Uncharacterized protein F07F6.4 (F07F6.4), Caenorhabditis elegans [Q09531]

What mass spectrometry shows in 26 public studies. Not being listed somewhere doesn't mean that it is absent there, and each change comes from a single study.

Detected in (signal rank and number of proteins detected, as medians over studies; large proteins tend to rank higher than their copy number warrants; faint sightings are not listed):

whole animal | no. 980 of 4700 (4 studies, 840 to 1200)
intestine | no. 690 of 2100 (1 study)
whole organism | no. 1100 of 4100 (6 studies, 300 to 1700)
L4 larva | no. 1400 of 6000 (1 study)
young adult | no. 1500 of 5200 (2 studies, 510 to 2600)
embryo | no. 930 of 1900 (1 study)
whole body | no. 1600 of 5100 (7 studies, 950 to 3200)
gonad | no. 1700 of 2700 (1 study)
gravid adult | no. 2000 of 3400 (1 study)
dauer larva | no. 2000 of 3100 (1 study)
larva | no. 2200 of 3300 (1 study)

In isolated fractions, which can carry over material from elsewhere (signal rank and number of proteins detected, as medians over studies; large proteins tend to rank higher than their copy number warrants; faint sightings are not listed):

whole-animal lysate, soluble fraction | no. 1200 of 4000 (1 study)
L4 larva, mitochondria | no. 1600 of 5900 (1 study)

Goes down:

single whole adult Caenorhabditis elegans worms | adult day 10 vs adult day 1 | 1.6-fold (n=10)
single whole adult Caenorhabditis elegans worms | adult day 5 vs adult day 1 | 1.7-fold (n=11)
insoluble protein aggregates from Caenorhabditis elegans | day 6 vs day 0, wild type | 2.1-fold (n=3)
whole adult Caenorhabditis elegans worms fed E. coli HT115 | adult day 12 vs adult day 2, both control RNAi | 1.6-fold (n=5)
1-day-old adult Caenorhabditis elegans sek-1 mutant worms | cisplatin (300 ug/ml, 6 h) vs untreated, in sek-1 mutants | 1.4-fold (n=4)

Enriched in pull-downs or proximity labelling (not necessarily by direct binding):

streptavidin pull-downs from L4-stage Caenorhabditis elegans worms grown on OP50 with biotin at 25 C | MSTR-1::TurboID pull-down vs wild-type N2 (no TurboID) | 14-fold (n=3)

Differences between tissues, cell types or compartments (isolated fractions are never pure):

Caenorhabditis elegans | gonad vs intestine, single-worm tissue | 17-fold lower (n=6)
Caenorhabditis elegans | gonad vs intestine, tissue pooled from five worms | 5.7-fold lower (n=4)